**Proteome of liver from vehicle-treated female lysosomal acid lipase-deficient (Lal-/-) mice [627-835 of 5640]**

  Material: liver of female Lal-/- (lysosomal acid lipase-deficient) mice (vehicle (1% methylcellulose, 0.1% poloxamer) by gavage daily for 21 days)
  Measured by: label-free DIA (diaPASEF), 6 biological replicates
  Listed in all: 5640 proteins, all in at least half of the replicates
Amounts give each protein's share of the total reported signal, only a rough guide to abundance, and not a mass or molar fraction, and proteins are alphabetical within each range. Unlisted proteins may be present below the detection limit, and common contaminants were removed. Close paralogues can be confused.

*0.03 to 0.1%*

| gene | protein name |
| --- | --- |
| Acad11 | Acyl-CoA dehydrogenase family member 11 |
| Acsm1 | Acyl-coenzyme A synthetase ACSM1, mitochondrial |
| Ak3 | GTP:AMP phosphotransferase AK3, mitochondrial |
| Ap2m1 | AP-2 complex subunit mu |
| Arcn1 | Coatomer subunit delta |
| Arpc1b | Actin-related protein 2/3 complex subunit 1B |
| Atox1 | Copper transport protein ATOX1 |
| Atp6v1c1 | V-type proton ATPase subunit C 1 |
| Calu | Calumenin |
| Cct4 | T-complex protein 1 subunit delta |
| Ces3a | Carboxylesterase 3A |
| Cmbl | Carboxymethylenebutenolidase homolog |
| Col4a2 | Collagen alpha-2(IV) chain |
| Cox5a | Cytochrome c oxidase subunit 5A, mitochondrial |
| Cpt2 | Carnitine O-palmitoyltransferase 2, mitochondrial |
| Cyp27a1 | Sterol 26-hydroxylase, mitochondrial |
| Dcxr | L-xylulose reductase |
| Decr2 | Peroxisomal 2,4-dienoyl-CoA reductase [(3E)-enoyl-CoA-producing] |
| Eci1 | Enoyl-CoA delta isomerase 1, mitochondrial |
| Eif3c | Eukaryotic translation initiation factor 3 subunit C |
| Etf1 | Eukaryotic peptide chain release factor subunit 1 |
| Gc | Vitamin D-binding protein |
| Gclc | Glutamate--cysteine ligase catalytic subunit |
| Gna13 | Guanine nucleotide-binding protein subunit alpha-13 |
| Gsta4 | Glutathione S-transferase A4 |
| Gstm6 | Glutathione S-transferase Mu 6 |
| H6pd | GDH/6PGL endoplasmic bifunctional protein |
| Hdlbp | Vigilin |
| Hoga1 | 4-hydroxy-2-oxoglutarate aldolase, mitochondrial |
| Igkc | Immunoglobulin kappa constant |
| Kpnb1 | Importin subunit beta-1 |
| Lrpprc | Leucine-rich PPR motif-containing protein, mitochondrial |
| Lta4h | Leukotriene A-4 hydrolase |
| Mpdu1 | Mannose-P-dolichol utilization defect 1 protein |
| Mtch2 | Mitochondrial carrier homolog 2 |
| Mtco1 | Cytochrome c oxidase subunit 1 |
| P01864 | Ig gamma-2A chain C region secreted form |
| P2rx4 | P2X purinoceptor 4 |
| Pcca | Propionyl-CoA carboxylase alpha chain, mitochondrial |
| Pdha1 | Pyruvate dehydrogenase E1 component subunit alpha, somatic form, mitochondrial |
| Pon3 | Serum paraoxonase/lactonase 3 |
| Psma3 | Proteasome subunit alpha type-3 |
| Psmc1 | 26S proteasome regulatory subunit 4 |
| Psmc5 | 26S proteasome regulatory subunit 8 |
| Psmd14 | 26S proteasome non-ATPase regulatory subunit 14 |
| Rpl10a | Large ribosomal subunit protein uL1 |
| Rpl18a | Large ribosomal subunit protein eL20 |
| Sacm1l | Phosphatidylinositol-3-phosphatase SAC1 |
| Sec61b | Protein transport protein Sec61 subunit beta |
| Serpinc1 | Antithrombin-III |
| Sgpl1 | Sphingosine-1-phosphate lyase 1 |
| Shmt1 | Serine hydroxymethyltransferase, cytosolic |
| Slc25a11 | Mitochondrial 2-oxoglutarate/malate carrier protein |
| Snrpd3 | Small nuclear ribonucleoprotein Sm D3 |
| Sri | Sorcin |
| Srsf7 | Serine/arginine-rich splicing factor 7 |
| Ssr1 | Translocon-associated protein subunit alpha |
| Syncrip | Heterogeneous nuclear ribonucleoprotein Q |
| U2af2 | Splicing factor U2AF 65 kDa subunit |
| Uba1 | Ubiquitin-like modifier-activating enzyme 1 |
| Ube2n | Ubiquitin-conjugating enzyme E2 N |
| Urah | 5-hydroxyisourate hydrolase |
| Vars1 | Valine--tRNA ligase |

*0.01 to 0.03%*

| symbol | name |
| --- | --- |
| Aadac | Arylacetamide deacetylase |
| Abcd3 | ATP-binding cassette sub-family D member 3 |
| Acot13 | Acyl-coenzyme A thioesterase 13 |
| Aifm1 | Apoptosis-inducing factor 1, mitochondrial |
| Amacr | Alpha-methylacyl-CoA racemase |
| Anxa7 | Annexin A7 |
| Ap2b1 | AP-2 complex subunit beta |
| Ap2s1 | AP-2 complex subunit sigma |
| Apex1 | DNA repair nuclease/redox regulator APEX1 |
| Appl1 | DCC-interacting protein 13-alpha |
| Arf3/Arf1 | ADP-ribosylation factor 3 |
| Arf6 | ADP-ribosylation factor 6 |
| Asph | Aspartyl/asparaginyl beta-hydroxylase |
| Atp2a2 | Sarcoplasmic/endoplasmic reticulum calcium ATPase 2 |
| Atp5mk | ATP synthase F(0) complex subunit k, mitochondrial |
| Atp6v1f | V-type proton ATPase subunit F |
| Baat | Bile acid-CoA:amino acid N-acyltransferase |
| Bckdhb | 2-oxoisovalerate dehydrogenase subunit beta, mitochondrial |
| Bpgm | Bisphosphoglycerate mutase |
| Bzw1 | eIF5-mimic protein 2 |
| Ca2 | Carbonic anhydrase 2 |
| Chdh | Choline dehydrogenase, mitochondrial |
| Chil3 | Chitinase-like protein 3 |
| Cisd2 | CDGSH iron-sulfur domain-containing protein 2 |
| Cnpy2 | Protein canopy homolog 2 |
| Csrp1 | Cysteine and glycine-rich protein 1 |
| Cyb5b | Cytochrome b5 type B |
| Cyp2c40 | Cytochrome P450 2C40 |
| Cyp2c50 | Cytochrome P450 2C50 |
| Cyp2c70 | Cytochrome P450 2C70 |
| Ddx3x | ATP-dependent RNA helicase DDX3X |
| Dhrs1 | Dehydrogenase/reductase SDR family member 1 |
| Dhrs4 | Dehydrogenase/reductase SDR family member 4 |
| Dhx9 | ATP-dependent RNA helicase A |
| Dlat | Dihydrolipoyllysine-residue acetyltransferase component of pyruvate dehydrogenase complex, mitochondrial |
| Dnase2 | Deoxyribonuclease-2-alpha |
| Dpyd | Dihydropyrimidine dehydrogenase [NADP(+)] |
| Dpys | Dihydropyrimidinase |
| Eci2 | Enoyl-CoA delta isomerase 2 |
| Eef1b | Elongation factor 1-beta |
| Eif2s3x | Eukaryotic translation initiation factor 2 subunit 3, X-linked |
| Eif4e | Eukaryotic translation initiation factor 4E |
| Eif4h | Eukaryotic translation initiation factor 4H |
| Esyt1 | Extended synaptotagmin-1 |
| Farsb | Phenylalanine--tRNA ligase beta subunit |
| Fcgr2 | Low affinity immunoglobulin gamma Fc region receptor II |
| Fmo1 | Flavin-containing monooxygenase 1 |
| Ftcd | Formimidoyltransferase-cyclodeaminase |
| Fus | RNA-binding protein FUS |
| Gbe1 | 1,4-alpha-glucan-branching enzyme |
| Gstm2 | Glutathione S-transferase Mu 2 |
| Hacl1 | 2-hydroxyacyl-CoA lyase 1 |
| Hexa | Beta-hexosaminidase subunit alpha |
| Hk3 | Hexokinase-3 |
| Hm13 | Signal peptide peptidase |
| Hmga1 | High mobility group protein HMG-I/HMG-Y |
| Hsd17b10 | 3-hydroxyacyl-CoA dehydrogenase type-2 |
| Hspa4 | Heat shock 70 kDa protein 4 |
| Hyou1 | Hypoxia up-regulated protein 1 |
| Ide | Insulin-degrading enzyme |
| Iqgap2 | Ras GTPase-activating-like protein IQGAP2 |
| Itgb1 | Integrin beta-1 |
| Khdrbs1 | KH domain-containing, RNA-binding, signal transduction-associated protein 1 |
| Kynu | Kynureninase |
| Lactb2 | Endoribonuclease LACTB2 |
| Lamtor1 | Ragulator complex protein LAMTOR1 |
| Lrp1 | Prolow-density lipoprotein receptor-related protein 1 |
| Lsp1 | Lymphocyte-specific protein 1 |
| Ltf | Lactotransferrin |
| Lyn | Tyrosine-protein kinase Lyn |
| Mmut | Methylmalonyl-CoA mutase, mitochondrial |
| Mtarc1 | Mitochondrial amidoxime-reducing component 1 |
| Mtpn | Myotrophin |
| Myo1f | Unconventional myosin-If |
| Myof | Myoferlin |
| Nap1l1 | Nucleosome assembly protein 1-like 1 |
| Ncf2 | Neutrophil cytosol factor 2 |
| Ndufa13 | NADH dehydrogenase [ubiquinone] 1 alpha subcomplex subunit 13 |
| Ndufb4 | NADH dehydrogenase [ubiquinone] 1 beta subcomplex subunit 4 |
| Nherf1 | Na(+)/H(+) exchange regulatory cofactor NHE-RF1 |
| Niban2 | Protein Niban 2 |
| Ogdh | 2-oxoglutarate dehydrogenase complex component E1 |
| Ola1 | Obg-like ATPase 1 |
| Pafah1b2 | Platelet-activating factor acetylhydrolase IB subunit alpha2 |
| Papss2 | Bifunctional 3'-phosphoadenosine 5'-phosphosulfate synthase 2 |
| Pccb | Propionyl-CoA carboxylase beta chain, mitochondrial |
| Pcyt2 | Ethanolamine-phosphate cytidylyltransferase |
| Pfkl | ATP-dependent 6-phosphofructokinase, liver type |
| Pla2g15 | Lysosomal phospholipase A and acyltransferase |
| Pmm2 | Phosphomannomutase 2 |
| Prkcsh | Glucosidase 2 subunit beta |
| Psmb1 | Proteasome subunit beta type-1 |
| Psmb7 | Proteasome subunit beta type-7 |
| Ptbp1 | Polypyrimidine tract-binding protein 1 |
| Ptbp3 | Polypyrimidine tract-binding protein 3 |
| Ptma | Prothymosin alpha |
| Qprt | Nicotinate-nucleotide pyrophosphorylase [carboxylating] |
| Rab6a | Ras-related protein Rab-6A |
| Rab8b | Ras-related protein Rab-8B |
| Rac2 | Ras-related C3 botulinum toxin substrate 2 |
| Rbp1 | Retinol-binding protein 1 |
| Rdx | Radixin |
| Rpl29 | Large ribosomal subunit protein eL29 |
| Rpl5 | Large ribosomal subunit protein uL18 |
| Rplp1 | Large ribosomal subunit protein P1 |
| Rpn2 | Dolichyl-diphosphooligosaccharide--protein glycosyltransferase subunit 2 |
| Rps28 | Small ribosomal subunit protein eS28 |
| Rragc | Ras-related GTP-binding protein C |
| Rrbp1 | Ribosome-binding protein 1 |
| Ruvbl1 | RuvB-like 1 |
| Samhd1 | Deoxynucleoside triphosphate triphosphohydrolase SAMHD1 |
| Sars1 | Serine--tRNA ligase, cytoplasmic |
| Scyl1 | N-terminal kinase-like protein |
| Sds | L-serine dehydratase/L-threonine deaminase |
| Sephs1 | Selenide, water dikinase 1 |
| Septin9 | Septin-9 |
| Serpina1a/Serpina1c | Alpha-1-antitrypsin 1-1 |
| Serpina3n | Serine protease inhibitor A3N |
| Sfpq | Splicing factor, proline- and glutamine-rich |
| Sh3bgrl3 | SH3 domain-binding glutamic acid-rich-like protein 3 |
| Slc22a27 | Solute carrier family 22 member 27 |
| Slc25a15 | Mitochondrial ornithine transporter 1 |
| Slc3a2 | Amino acid transporter heavy chain SLC3A2 |
| Snx2 | Sorting nexin-2 |
| Snx5 | Sorting nexin-5 |
| Sptan1 | Spectrin alpha chain, non-erythrocytic 1 |
| Srm | Spermidine synthase |
| Ssb | Lupus La protein homolog |
| Stard10 | START domain-containing protein 10 |
| Stx7 | Syntaxin-7 |
| Sub1 | Activated RNA polymerase II transcriptional coactivator p15 |
| Sumo2 | Small ubiquitin-related modifier 2 |
| Syk | Tyrosine-protein kinase SYK |
| Tcp1 | T-complex protein 1 subunit alpha |
| Tecr | Very-long-chain enoyl-CoA reductase |
| Tmx1 | Thioredoxin-related transmembrane protein 1 |
| Ttc36 | Tetratricopeptide repeat protein 36 |
| Ttc38 | Tetratricopeptide repeat protein 38 |
| Txnl1 | Thioredoxin-like protein 1 |
| Ube2l3 | Ubiquitin-conjugating enzyme E2 L3 |
| Ube2v1 | Ubiquitin-conjugating enzyme E2 variant 1 |
| Uqcrfs1 | Cytochrome b-c1 complex subunit Rieske, mitochondrial |
| Uqcrq | Cytochrome b-c1 complex subunit 8 |
| Usp5 | Ubiquitin carboxyl-terminal hydrolase 5 |
| Vapa | Vesicle-associated membrane protein-associated protein A |
| Vps4b | Vacuolar protein sorting-associated protein 4B |